Cer 18:0;O2/22:3

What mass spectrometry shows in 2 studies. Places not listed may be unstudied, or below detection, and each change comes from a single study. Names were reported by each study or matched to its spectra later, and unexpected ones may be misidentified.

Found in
* liver (Mus musculus) [1 study]
* liver tumor (Mus musculus) [1 study]

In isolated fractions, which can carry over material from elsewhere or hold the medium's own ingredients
* SH-SY5Y cells, endolysosomes (Homo sapiens) [1 study]